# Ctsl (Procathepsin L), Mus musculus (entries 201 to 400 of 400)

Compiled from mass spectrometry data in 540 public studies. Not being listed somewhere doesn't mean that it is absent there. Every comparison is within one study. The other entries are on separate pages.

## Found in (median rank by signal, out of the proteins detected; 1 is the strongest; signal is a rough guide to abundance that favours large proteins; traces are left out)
- spermatogonia; no. 4300 of 7300 (1 study)
- right atrium; no. 3800 of 5500 (2 studies, 3700 to 3800)
- glomeruli; no. 5100 of 9700 (1 study)
- Neuro-2a cells; no. 4400 of 7200 (2 studies, 4200 to 4700)
- blood progenitor cells; no. 4900 of 8300 (1 study)
- cortical astrocytes; no. 4500 of 6500 (1 study)
- colon epithelium (Mus musculus with Citrobacter rodentium); no. 4400 of 6300 (1 study)
- B16-F10 cells; no. 4800 of 7400 (1 study)
- kidney glomerulus; no. 5300 of 8800 (1 study)
- spermatocytes; no. 4800 of 7000 (1 study)
- large intestine; no. 5000 of 7300 (1 study)
- primary neurons; no. 6300 of 9200 (1 study)

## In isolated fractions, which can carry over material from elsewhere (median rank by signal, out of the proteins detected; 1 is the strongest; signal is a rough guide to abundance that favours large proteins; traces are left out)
- 9091 pancreatic cancer cells, culture medium; no. 8 of 2700 (1 study)
- 8661 pancreatic cancer cells, culture medium; no. 18 of 2600 (1 study)
- brain endothelial cells, culture medium; no. 18 of 2000 (1 study)
- keratinocytes, culture medium; no. 10 of 330 (1 study)
- pancreatic cancer cell lines, culture medium; no. 25 of 650 (1 study)
- dermal fibroblasts, culture medium; no. 28 of 510 (3 studies, 27 to 69)
- reprogrammed hepatocytes, culture medium; no. 58 of 1700 (1 study)
- gonadal white adipocytes, culture medium; no. 160 of 6900 (1 study)
- primary hepatocytes, culture medium; no. 110 of 2900 (1 study)
- pancreatic cancer cells, culture medium; no. 110 of 2800 (1 study)
- primary neurons, culture medium; no. 53 of 450 (2 studies, 8 to 98)
- embryonic fibroblasts, culture medium; no. 130 of 2300 (2 studies, 110 to 140)
- MC38 cells, culture medium; no. 120 of 1800 (1 study)
- prostate organoids, culture medium; no. 53 of 310 (1 study)
- bone marrow-derived macrophages, culture medium; no. 110 of 1200 (1 study)
- Renca cells, extracellular vesicles; no. 110 of 840 (1 study)
- cancer-associated fibroblasts, culture medium; no. 220 of 3400 (1 study)
- RAW264.7 cells, culture medium; no. 99 of 680 (1 study)
- pancreatic stellate cells, culture medium; no. 61 of 260 (1 study)
- bone marrow-derived macrophages, extracellular vesicles; no. 120 of 830 (1 study)
- 3T3-J2 fibroblasts, culture medium; no. 150 of 1100 (1 study)
- astrocytes, culture medium; no. 290 of 3400 (1 study)
- C2C12 myotubes, culture medium; no. 180 of 1200 (1 study)
- cortical cultures, culture medium; no. 280 of 2500 (1 study)
- brain, peptide fraction (molecular weight cut-off filtrate); no. 160 of 630 (1 study)
- blood serum, glycoprotein enrichment; no. 160 of 600 (1 study)
- hepatocytes, culture medium; no. 290 of 1400 (1 study)
- liver, mitochondria; no. 370 of 2100 (2 studies, 260 to 490)
- iKras PDAC cells, OOPS organic phase; no. 470 of 2600 (1 study)
- brain microvessels, microvascular fragments; no. 1100 of 9100 (1 study)
- cortical cultures, culture medium (Mus musculus with Human alphaherpesvirus 1); no. 610 of 2600 (1 study)
- RAW264.7 cells, phagosomes; no. 680 of 2800 (1 study)
- hepatic stellate cells, cytosol; no. 760 of 3100 (1 study)
- inferior colliculus, synaptosome-enriched P2 fraction; no. 980 of 4700 (1 study)
- liver, extracellular matrix; no. 770 of 2800 (1 study)
- embryonic fibroblasts, membranes; no. 960 of 3700 (1 study)
- brain endothelial cells, extracellular vesicles; no. 1200 of 4900 (1 study)
- kidney, nuclear extract; no. 1600 of 7200 (1 study)
- mesothelial cells, membranes; no. 1600 of 6000 (1 study)
- small intestinal epithelial cells, membranes; no. 1700 of 6400 (1 study)
- C2C12 cells, cytoplasm; no. 2100 of 6900 (1 study)
- bone marrow, membranes; no. 2400 of 8900 (1 study)

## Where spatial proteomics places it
- lysosome; E14TG2a cells

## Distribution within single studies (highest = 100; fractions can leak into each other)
- lung 100, kidney 21, spleen 13
- 8-cell embryo 100, 4-cell embryo 98, blastocyst 83, late 2-cell embryo 70, down to morula 68
- liver 100, stomach 94, skeletal muscle 79, gonadal adipose tissue 69, down to brain 13
- dorsal root ganglion 100, paw skin 19, dorsal spinal cord 11, sciatic nerve 6
- fractions of 4T1 cells: motile vesicles 100, blebbisomes 18, 2800 g pellet 15, large extracellular vesicles 7, down to small extracellular vesicles 2

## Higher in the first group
- low-quality vs standard-quality feeder layer, medium at 6 h — conditioned medium of lethally irradiated mouse 3T3-J2 fibroblast feeder cells — 3.1x (n=3)
- low-quality vs standard-quality feeder layer, medium at 16 h — conditioned medium of lethally irradiated mouse 3T3-J2 fibroblast feeder cells — 4.2x (n=3)
- Lactobacillus reuteri lysate vs untreated, day 8 of differentiation — 3T3-L1 adipocytes differentiated in culture — 1.7x (n=4)
- obese vs lean mice, ultracentrifugation-isolated AdEVs — adipocyte-derived extracellular vesicles from epididymal white adipose tissue of male C57BL/6J mice, isolated by ultracentrifugation — 1.9x (n=4)
- high-fat diet vs normal chow diet — aorta arch of adult male Ldlr-/- mice — 8.9x (n=5)
- high-fat diet vs regular chow diet, 3 months — aorta of Ldlr-deficient mice — quantified only in HFD 3 months (n=4)
- high-fat diet vs regular chow diet, 6 months — aorta of Ldlr-deficient mice — 28x (n=4)
- TLR9 ligand added vs none, in wild-type B cells stimulated with anti-IgM and anti-CD40 — splenic CD23+ B cells from mice, purified and stimulated in vitro — 3.1x (n=4)
- TLR9 ligand added vs none, in Rock1 knockout B cells stimulated with anti-IgM and anti-CD40 — splenic CD23+ B cells from mice, purified and stimulated in vitro — 3.5x (n=4)
- anti-CD40 (40 h) vs naive — B cells purified from lymph nodes of adult C57BL/6 mice — quantified only in CD40 (n=3)
- blastocyst vs full-grown oocyte — blastocysts from C57BL/6J female x PWK/PhJ male mice, cultured in vitro from 8-cell embryos vs full-grown oocytes of C57BL/6J female mice — quantified only in Blastocyst (n=2)
- Compound 27 Elovl1 inhibitor (5 days) vs vehicle — cytoplasmic fraction of bone marrow cells from INR leukemic mice co-cultured with bone marrow endothelial cells — 1.5x (n=3)
- Compound 27 Elovl1 inhibitor (7 days) vs vehicle — membrane fraction of bone marrow cells from INR leukemic mice co-cultured with bone marrow endothelial cells — 1.8x (n=3)
- M1 polarisation vs M0, wild-type macrophages — conditioned medium (secretome) of cultured wild-type mouse bone marrow-derived macrophages — 1.7x (n=4)
- LPS plus dexamethasone vs LPS alone (24 h) — bone marrow-derived macrophages differentiated in vitro with M-CSF from C57BL/6J mice — 1.8x (n=4)
- high-fat diet vs normal chow diet — interscapular brown adipose tissue of mice — 1.3x (n=4)
- Acly shRNA knockdown vs control — mouse C3H10T1/2 cells — 2.5x (n=3)
- SGC-0946 vs DMSO — mouse CD8 T cells activated and expanded in culture for 8 days — 1.6x (n=4)
- APPPS1 transgenic vs non-transgenic — cerebrospinal fluid of old mice — 1.6x (n=8)
- C. rodentium-attached vs non-attached cells, wild-type infection at 6 dpi — EpCAM+ colonic epithelial cells sorted from distal colon of C57BL/6 mice — 1.6x (n=3)
- C. rodentium-attached vs non-attached cells, CRM12 infection at 6 dpi — EpCAM+ colonic epithelial cells sorted from distal colon of C57BL/6 mice — 1.3x (n=3)
- CYLD-deficient vs wild-type, day 3 of reprogramming — mouse embryonic fibroblasts and early iPSC colonies during reprogramming with Yamanaka factors — 2.1x (n=3)
- Dmxl1 and Dmxl2 double knockout vs control sgRNA — conditioned Opti-MEM medium (secretome) of doxycycline-induced Cas9 mouse embryonic fibroblasts — 34x (n=5)
- 2iL to serum/LIF for 1 day vs 2iL — mouse E14Tg2a embryonic stem cells — 1.7x (n=3)
- 2iL to serum/LIF for 7 days vs 2iL — mouse E14Tg2a embryonic stem cells — 2.8x (n=3)
- CHIR99021 only (PD0325901 withdrawn) for 3 days vs 2iL — mouse E14Tg2a embryonic stem cells — 2x (n=3)
- 0.3 µM remdesivir plus 6 µM ivermectin vs infected DMSO control — mouse H2.35 liver epithelial cells — 5x (n=3)
- remdesivir plus ivermectin vs 0.3 µM remdesivir alone, both infected — mouse H2.35 liver epithelial cells — 4.6x (n=3)
- heterozygous Chchd10 mutant knock-in vs wild type — heart tissue of mice — 1.5x (n=4)
- 6-AN/Cys@ZIF-8 (24 h) vs untreated — mouse Hepa1-6 hepatoma cells — 5.8x (n=4)
- TGFB1 vs untreated, in wild-type hepatocytes — conditioned medium (secretome) of cultured wild-type mouse hepatocytes — 2.5x (n=4)
- Tg-SwDI vs wild type, both placebo treated — hippocampus of female mice — 1.3x (n=4)
- hypoxia (10% O2) 24 h vs normoxia — mouse HL-1 cardiomyocyte cells — 2.1x (n=3)
- Kras G12D induction (doxycycline 24 h) vs uninduced — RNA-crosslinked protein interface fraction (OOPS) of mouse iKras pancreatic ductal adenocarcinoma cells — 1.6x (n=6)
- AEP knockout vs wild type — kidney lysosomal fractions of mice — 4.8x (n=3)
- unilateral ureteral obstruction vs sham operation — kidney of adult mice — quantified only in UUO (n=5)
- sepsis-associated acute kidney injury vs sepsis without kidney injury, both 24 h after LPS — kidney of adult male C57BL/6 mice — 2.4x (n=6)
- ischemia-reperfusion injury vs sham, both on control diet — kidney of male mice — 2.1x (n=3)
- K6W-Ub transgenic vs wild type, at postnatal day 1 — whole lenses of postnatal day 1 C57BL/6J mice — 2.2x (n=3)
- Slc6a6 (TauT) knockout vs wild type — Lin-negative leukemia stem cells sorted from spleens of leukemic mice — 2.2x (n=5)
- Apc/Smad4 intestinal cancer cachexia vs wild-type littermates, females — liver of C57BL/6N-background mice — 1.6x (n=2)
- Apc/Smad4 intestinal cancer cachexia vs wild-type littermates, males — liver of C57BL/6N-background mice — 1.3x (n=2)
- SEKI melanoma xenograft cachexia vs tumour-free controls, females — liver of BALB/c nude mice — 1.6x (n=2)
- SEKI melanoma xenograft cachexia vs tumour-free controls, males — liver of BALB/c nude mice — 1.5x (n=2)
- CDAHFD vs regular chow — liver of mice — 2.3x (n=6)
- CCl4 vs olive oil control — liver of male C57BL/6 mice — 2.2x (n=3)
- hepatocyte Tsc1 knockout with RagA GTP vs wild type — livers of adult female mice after 24 h fasting — 1.8x (n=4)
- liver-specific Lonp1 knockout vs wild type — liver of mice — 4.7x (n=3)
- hepatocyte-specific Atg7 knockout vs control — cytoplasmic fraction of livers from 3-month-old C57BL/6 mice — 1.6x
- long-acting glucagon analogue vs vehicle, chow diet — liver of mice — 1.8x (n=4)
- Nedd4-2 conditional knockout vs control, both on vehicle food — lungs of adult mice with doxycycline-inducible Nedd4-2 deletion in lung epithelial cells and littermate controls — 1.8x (n=8)
- bleomycin-induced fibrosis at day 28 vs healthy day 0 — lung tissue of mice — 1.7x (n=4)
- day 21 vs day 7 of osteogenic differentiation — matrix vesicles isolated from extracellular matrix of MC3T3-E1 mouse osteoblast cultures — 2x (n=3)
- osmotic stress (sucrose 450 mosm/L, 24 h) vs control medium, both mock transfected — mouse embryonic fibroblast (MEF) cells — 8.3x (n=5)
- osmotic stress (sucrose 450 mosm/L, 24 h) vs control medium, both Bpgm knockdown — mouse embryonic fibroblast (MEF) cells — 11x (n=5)
- Mettl9 knockout vs wild type — neural stem cells differentiated in culture from mouse E14 embryonic stem cells — 1.7x (n=3)
- valinomycin vs vehicle — mouse NIH-3T3 fibroblasts — 1.9x (n=3)
- Erk1 R84H vs wild-type Erk1, day 1 — NIH3T3 mouse fibroblast stable clones expressing human Erk1 — 1.7x (n=3)
- Erk1 R84S vs wild-type Erk1, day 3 — NIH3T3 mouse fibroblast stable clones expressing human Erk1 — 2.2x (n=3)
- Erk1 R84H vs wild-type Erk1, day 3 — NIH3T3 mouse fibroblast stable clones expressing human Erk1 — 2.9x (n=3)
- anoxia vs normoxia, both in soft collagen matrix — NIH 3T3 mouse fibroblasts embedded in 3D collagen type I matrices — 1.5x (n=3)
- cerulein-induced acute pancreatitis vs sham — pancreas of mice — 16x (n=6)
- Mfn2 knockout vs control, at 8 weeks — YFP-high sorted Purkinje neurons of mice — 2.5x (n=3)
- IFN-γ and LPS (24 h) vs untreated — mouse RAW264.7 macrophage cell line — 4.6x (n=3, technical repeats)
- LPS vs untreated, in ROSA control knockout cells — RAW264.7-Dox-Cas9 mouse macrophage cells with Cas9 induced by doxycycline — 1.9x (n=3)
- LPS (24 h) vs untreated — mouse RAW 264.7 macrophage cells — 2.6x (n=3)
- Pkp2 conditional knockout vs control — right ventricle of mice — 1.4x (n=5)
- round spermatids vs late diplotene spermatocytes — sorted male germ cells from mouse testis — quantified only in Round spermatids (n=3)
- zygotene vs leptotene spermatocytes — sorted male germ cells from mouse testis — 2.6x (n=3)
- early pachytene vs zygotene spermatocytes — sorted male germ cells from mouse testis — 1.9x (n=3)
- NHWD870 (4 mg/kg, 3 weeks) vs untreated — testis of six-week-old male C57 mice — 1.6x (n=3)
- proximal tubule megalin deletion vs Cre-negative control, before cardiac arrest and CPR — 24 h urine collections from adult LRP2(fl/fl);apoE-Cre mice — 4.2x (n=2)

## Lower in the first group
- trametinib plus nintedanib (3 days) vs untreated — secreted proteins in concentrated culture supernatant of mouse 9091 pancreatic cancer cells — 8.1x (n=3)
- trametinib plus nintedanib (7 days) vs untreated — secreted proteins in concentrated culture supernatant of mouse 9091 pancreatic cancer cells — 8.2x (n=3)
- day 17 vs day 11 — amniotic fluid of mouse fetuses — 2.9x (n=3)
- LPS and IL-4 (24 h) vs naive — CD19+ B cells sorted from lymph nodes of adult C57BL/6 mice — quantified only in naive (n=3)
- FOXO inhibitor vs none, both with L-carnitine under mTOR inhibitor for 5 days — single pre-implantation mouse embryos — 1.9x (n=5)
- GATA-2 -77 enhancer mutant vs wild type — FACS-sorted blood progenitor cells from mice — 1.5x (n=3)
- LPS (10 ng/ml, 24 h) vs untreated — bone marrow-derived macrophages differentiated in vitro with M-CSF from C57BL/6J mice — 1.8x (n=4)
- CD3/CD28 activation for 48 h vs non-stimulated, empty vector — primary CD4+ T cells from mice transduced with an empty vector — 1.7x (n=4)
- Ant2 knockout vs wild type — CD8 T cells from spleen of mice — quantified only in Wild type (n=5)
- CD3/CD28 stimulation for 48 h vs not stimulated, Foxk1 knockout — CD8+ T cells from wild-type mice — 7.4x (n=4)
- Adam15 knockout vs wild type — serum-free conditioned medium of mouse CT26 colon carcinoma cells — 1.8x (n=3)
- day 3 vs day 0 of reprogramming, CYLD-deficient — mouse embryonic fibroblasts and early iPSC colonies during reprogramming with Yamanaka factors — 1.6x (n=3)
- 200 nM halofuginone (5 h) vs untreated, in eIF2α A/A cells — mouse embryonic fibroblasts with non-phosphorylatable eIF2α (S51A, A/A) — 1.5x (n=2)
- 24 h of epiblast-like cell induction vs untreated — mouse embryonic stem cells (E14TG2a) differentiated towards epiblast-like cells — 3.8x (n=4)
- 48 h of epiblast-like cell induction vs untreated — mouse embryonic stem cells (E14TG2a) differentiated towards epiblast-like cells — 3.3x (n=4)
- 72 h of epiblast-like cell induction vs untreated — mouse embryonic stem cells (E14TG2a) differentiated towards epiblast-like cells — 1.7x (n=4)
- 48 h vs 0 h — mouse embryonic stem cell-derived gastruloids — 1.6x (n=3)
- medium from Atg7 knockout adipocytes vs medium from wild type adipocytes, both on high-fat diet — medium conditioned for 24 h by gonadal white adipose tissue adipocytes from high-fat-diet-fed mice — 4.7x (n=4)
- LPS (200 ng/ml, 8 h) vs untreated — immortalized bone marrow-derived macrophages (iBMDMs) from mouse — 1.6x (n=4)
- LPS (6 h) vs untreated — immortalized mouse macrophages (wild type) — 1.8x (n=3)
- differentiated enterocyte-like state (Wnt inhibition with IWP-2) vs crypt-like state (Wnt stimulation with CHIR99021) — mini-gut organoids grown from mouse Lgr5+ intestinal stem cells in Matrigel — 3.6x (n=3)
- differentiated (Wnt inhibition, IWP-2) vs crypt-like (Wnt stimulation, CHIR99021) — mini-gut organoids grown in Matrigel from mouse Lgr5+ intestinal stem cells — 3.6x (n=3)
- Foxn1 overexpression in keratinocytes vs GFP control, both in hypoxia — conditioned medium of cultured mouse keratinocytes co-cultured with dermal fibroblasts — 1.8x
- 4 weeks vs 1 week of age — kidney of C57BL/6J mice — 2.2x (n=10)
- methionine-deprived diet vs control diet, both after ischemia-reperfusion injury — kidney of male mice — 1.6x (n=3)
- postnatal day 30 vs postnatal day 1, wild type — whole lenses of postnatal day 30 C57BL/6J mice vs whole lenses of postnatal day 1 C57BL/6J mice — 2.4x (n=3)
- DEN-induced tumor vs saline-treated liver — mitochondria isolated from liver of adult C3H/HeJ mice — 1.6x (n=8)
- NPLC0393 vs no NPLC0393, both with CCl4 — liver of male C57BL/6 mice — 2.1x (n=3)
- high-fat diet vs chow diet, both vehicle-treated — liver tissue of adult male C57BL/6N mice on a high-fat diet vs liver tissue of adult male C57BL/6N mice on a chow diet — 1.8x (n=3)
- pirfenidone vs vehicle in Nedd4-2 conditional knockout mice — lungs of adult mice with doxycycline-inducible Nedd4-2 deletion in lung epithelial cells and littermate controls — 1.7x (n=8)
- 450 mOsm/l medium vs 350 mOsm/l control, both at 37 °C — quiescent primary lung fibroblasts from mice, grown to confluence in culture — 1.4x (n=2)
- 32 °C vs 37 °C, both in 350 mOsm/l medium — quiescent primary lung fibroblasts from mice, grown to confluence in culture — 1.9x (n=2)
- Neisseria OMVs (50 µg/mL, 24 h) vs PBS — mouse macrophages in culture — 1.8x (n=3)
- poly(I:C) (10 µg/ml, 24 h) vs untrained — macrophages differentiated in culture from mouse Hoxb8 progenitors with M-CSF — 1.7x (n=4)
- low arginine vs normal arginine medium, both with DMSO — mouse MBEC4 brain microvascular endothelial cells — 1.6x (n=3)
- low arginine vs normal arginine medium, both with GCN2iB — mouse MBEC4 brain microvascular endothelial cells — 1.7x (n=3)
- EVs from cytokine-treated cells vs EVs from untreated cells — small extracellular vesicles secreted by mouse MIN6 beta cells — quantified only in control EVs (n=3)
- monocytic MDSC vs TAM — purified monocytic myeloid-derived suppressor cells differentiated ex vivo from bone marrow of C57BL/6 mice vs ex vivo differentiated bone marrow-derived myeloid cells of C57BL/6 mice cultured in B16F0-MCSF conditioned medium — 3.5x (n=3)
- cycloheximide vs control — mouse NIH/3T3 fibroblasts — 2.6x (n=4)
- BB94 vs DMSO — conditioned medium of cultured pancreatic cancer cells derived from KPCP mouse tumors — 1.9x (n=3)
- siRNA knockdown vs negative control siRNA — cultured NG2-positive pericytes from mouse skin — 1.7x (n=3)
- 24 h 2D culture of primary hepatocytes vs whole liver — primary hepatocytes isolated from liver of adult male C57BL/6NTac mice and 2D-cultured vs liver of adult male C57BL/6NTac mice — 2.7x (n=8)
- ERK inhibitor (24 h) vs DMSO — primary myoblasts isolated from mouse gastrocnemius muscle and expanded in culture — 2x (n=3)
- heat stress vs control — mouse RAW264.7 macrophage cells — 2.1x (n=3)
- Psmb7 knockout vs ROSA control knockout, both stimulated with LPS — RAW264.7-Dox-Cas9 mouse macrophage cells with Cas9 induced by doxycycline — 1.7x (n=3)
- Ube2h conditional knockout (Vav1-Cre) vs wild type — sorted blood reticulocytes of mice — 1.7x (n=3)
- Maea conditional knockout (Vav1-Cre) vs wild type — sorted blood reticulocytes of mice — 1.9x (n=2)
- zileuton vs vehicle gel, both with imiquimod — back skin of adult mice — 1.6x (n=6)

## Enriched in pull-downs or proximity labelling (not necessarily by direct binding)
- LysoTag lysosome IP vs mock IP, wild-type VPS35 — anti-HA pull-downs from immortalized mouse embryonic fibroblasts — 23x (n=6)
- LysoTag lysosome IP vs mock IP, VPS35 D620N — anti-HA pull-downs from immortalized mouse embryonic fibroblasts — 28x (n=6)
- LysoTag lysosome IP vs mock IP — anti-HA pull-downs from homozygous VPS35 D620N knock-in mouse embryonic fibroblasts — 14x (n=6)
- TMEM192-3xHA Lyso-IP vs TMEM192-2xFlag control IP — lysosomal immunoprecipitates from doxycycline-inducible Cas9 mouse embryonic fibroblasts expressing TMEM192 tags — 2.2x (n=4)
- LysoTag (L+) lysosome IP vs control (L-) IP — lysosome immunoprecipitates from liver of adult mice — 63x (n=3)

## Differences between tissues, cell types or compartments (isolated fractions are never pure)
- MoVes vs small EVs — extracellular vesicles from mouse 4T1 breast cancer cells — 46x higher (n=3)
- MoVes vs large EVs — extracellular vesicles from mouse 4T1 breast cancer cells — 13x higher (n=3)
- MDVs vs parental mitochondria, PINK1 wild-type — Mus musculus brain — 5.9x higher (n=3)
- MDVs vs parental mitochondria, PINK1 knockout — Mus musculus brain — 3.9x higher (n=3)
- isolated brain endothelial cells vs full brain tissue — Mus musculus — 2.6x higher (n=4)
- GFP-positive interneurons vs GFP-negative cells, both from sham mice — Mus musculus — 3.3x lower (n=6)
- cTECs vs mTECs — Mus musculus — 1.9x higher (n=3)
- dentate gyrus granule cells vs CA pyramidal cells — Mus musculus — 4.7x lower (n=2)
- dorsal spinal cord vs dorsal root ganglia — Mus musculus — 8.4x lower (n=6)
- kidney vs brain — Mus musculus — 1.6x higher (n=2)
- kidney vs liver, ZT4 — Mus musculus nuclear extract — 2.8x higher (n=3)
- kidney vs liver, ZT7 — Mus musculus nuclear extract — 2.4x higher (n=3)
- lung vs kidney — Mus musculus — 4.2x higher (n=3)
- lung vs liver, ZT7 — Mus musculus nuclear extract — 1.6x lower (n=3)
- pDC vs cDC2 — Mus musculus — 10x higher (n=4)